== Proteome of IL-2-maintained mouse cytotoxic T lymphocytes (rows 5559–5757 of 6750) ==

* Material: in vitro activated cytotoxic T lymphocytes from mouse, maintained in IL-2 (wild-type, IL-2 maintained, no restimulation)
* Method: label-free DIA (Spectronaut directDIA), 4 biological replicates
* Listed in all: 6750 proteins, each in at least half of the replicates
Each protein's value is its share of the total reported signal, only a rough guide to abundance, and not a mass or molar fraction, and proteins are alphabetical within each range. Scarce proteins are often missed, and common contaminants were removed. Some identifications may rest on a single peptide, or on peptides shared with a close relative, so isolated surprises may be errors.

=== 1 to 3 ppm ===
Aars2 [Q14CH7]; Acad11 [Q80XL6]; Acp3 [Q8CE08]; Actr3b [Q641P0]; Airim [Q499E6]; Akirin2 [B1AXD8]; Alkbh8 [Q80Y20]; Ambra1 [A2AH22]; Aph1a [Q8BVF7]; Aqp9 [Q9JJJ3]; Arnt [P53762]; Arrdc1 [Q99KN1]; Asb6 [Q91ZU1]; B4galnt4 [Q766D5]; B4galt7 [Q8R087]; Banp [Q8VBU8]; Bard1 [O70445]; Bckdha [P50136]; Bloc1s2 [Q9CWG9]; Ca2 [P00920]; Ccdc102a [Q3TMW1]; Ccl1 [P10146]; Cd99 [Q8VCN6]; Cdkal1 [Q91WE6]; Cenpk [Q9ESN5].
Cenps [Q9D084]; Cep131 [Q62036]; Cfap298 [Q8BL95]; Chchd5 [Q9CQP3]; Chd3 [B1AR17]; Cmpk2 [Q3U5Q7]; Cntrob [Q8CB62]; Coq4 [Q8BGB8]; Crls1 [Q80ZM8]; Crocc [Q8CJ40]; Cxcr4 [P70658]; Ddah2 [Q99LD8]; Desi1 [Q9CQT7]; Dnajc16 [Q80TN4]; Dph6 [Q9CQ28]; Dst [Q91ZU6]; Egln3 [Q91UZ4]; Eif2ak4 [Q9QZ05]; Epdr1 [Q99M71]; Epg5 [Q80TA9]; Ephx1 [Q9D379]; Faap100 [A2ACJ2]; Fam210a [Q8BGY7]; Fam241a [Q9CZL2]; Fam76a [Q922G2].
Fbln1 [Q08879]; Fbrs [Q8R089]; Fbxw11 [Q5SRY7]; Flvcr1 [B2RXV4]; Foxp4 [Q9DBY0]; Fuca2 [Q99KR8]; Gabpb1 [Q00420]; Gimap3 [Q99MI6]; Glipr1 [Q9CWG1]; Gon4l [Q9DB00]; Gstt3 [Q99L20]; Haspin [Q9Z0R0]; Haus2 [Q9CQS9]; Herc2 [Q4U2R1]; Herpud1 [Q9JJK5]; Hist2h2aa1 [Q6GSS7]; Hmgxb4 [Q80Y32]; Hook2 [Q7TMK6]; Hspa1b [P17879]; Hspbap1 [Q8BK58]; Ifih1 [Q8R5F7]; Ikbip [Q9DBZ1]; Il24 [Q925S4]; Ipo13 [Q8K0C1]; Ireb2 [Q811J3].
Itgb1bp1 [O35671]; Itprip [Q3TNL8]; Kctd17 [E0CYQ0]; Kdelr2 [Q9CQM2]; Klf16 [P58334]; Kmt2b [O08550]; Lama3 [Q61789]; Lin9 [Q8C735]; Llgl1 [Q80Y17]; Lrr1 [D3YY91]; Lrrc14 [Q8VC16]; Lrrk1 [Q3UHC2]; Maoa [Q64133]; Med13 [Q5SWW4]; Mettl21A [Q9CQL0]; Mettl23 [A2AA28]; Mfge8 [P21956]; Mfsd5 [Q921Y4]; Mindy2 [Q6PDI6]; Mppe1 [Q80XL7]; Mrpl52 [Q9D0Y8]; mt-Co3 [P00416]; Mtif3 [Q9CZD5]; Mtres1 [Q9CQF4]; Myo1a [O88329].
Nacad [Q5SWP3]; Nadsyn1 [Q711T7]; Ncoa6 [Q9JL19]; Ndufaf5 [A2APY7]; Nek6 [Q9ES70]; Net1 [Q9Z206]; Nf2 [P46662]; Nfatc3 [P97305]; Nme3 [Q9WV85]; Noct [O35710]; Ntaq1 [Q80WB5]; Nudt7 [Q99P30]; Odc1 [P00860]; Ormdl2 [Q9CQZ0]; Pan2 [Q8BGF7]; Pdcd2l [Q8C5N5]; Pdpr [Q7TSQ8]; Phactr4 [Q501J7]; Pigo [Q9JJI6]; Pik3r5 [Q5SW28]; Plscr3 [Q9JIZ9]; Pmfbp1 [Q9WVQ0]; Poglut3 [G5E897]; Polr2m [Q6P6I6]; Polr3d [Q91WD1].
Polr3g [Q6NXY9]; Polr3k [Q9CQZ7]; Pop5 [Q9DB28]; Prdm10 [Q3UTQ7]; Prkci [Q62074]; Ptcd1 [Q8C2E4]; Pten [O08586]; Pter [Q60866]; Rab32 [Q9CZE3]; Rap2a [Q80ZJ1]; Rasgrp1 [Q9Z1S3]; Rdh14 [Q9ERI6]; Recql5 [Q8VID5]; Rhbdf2 [Q80WQ6]; Rnf121 [Q8R1Z9]; Rnpc3 [Q3UZ01]; Rprd1a [Q8VDS4]; Sbno2 [Q7TNB8]; Scamp1 [Q8K021]; Scap [Q6GQT6]; Sesn2 [P58043]; Sgf29 [Q9DA08]; Sgo2a [Q7TSY8]; Shprh [Q7TPQ3]; Shroom1 [Q5SX79].
Sirt5 [Q8K2C6]; Ska2 [Q9CR46]; Slc10a7 [Q5PT53]; Slc20a1 [Q61609]; Slc25a30 [Q9CR58]; Slc30a5 [Q8R4H9]; Slc35b1 [P97858]; Slc6a9 [P28571]; Smurf1 [Q9CUN6]; Sorl1 [O88307]; Sos1 [Q62245]; Spart [Q8R1X6]; Spice1 [Q8C804]; St6gal1 [Q64685]; Strada [Q3UUJ4]; Tada3 [Q8R0L9]; Taf1b [P97358]; Tagln3 [Q9R1Q8]; Tceanc2 [Q8R2M0]; Tdg [P56581]; Tep1 [P97499]; Tfap4 [Q9JIZ5]; Tjp1 [P39447]; Tm6sf1 [P58749]; Tmem245 [B1AZA5].
Tomm6 [Q9CQN3]; Tonsl [Q6NZL6]; Tpk1 [Q9R0M5]; Tprn [A2AI08]; Trmt44 [Q9D2Q2]; Tti1 [Q91V83]; Tti2 [Q8BGV4]; Tubgcp6 [G5E8P0]; Tvp23b [Q9D8T4]; Tyk2 [Q9R117]; Ubac1 [Q8VDI7]; Unk [Q8BL48]; Vps37a [Q8CHS8]; Wdr54 [Q9R0D8]; Wdtc1 [Q80ZK9]; Xaf1 [Q5NBU8]; Zc3hav1l [Q8BFR1]; Zdhhc5 [Q8VDZ4]; Zfand1 [Q8BFR6]; Zfp292 [Q9Z2U2]; Zfp91 [Q62511]; Zmym4 [A2A791]; Znhit3 [Q9CQK1]; Znrf2 [Q71FD5].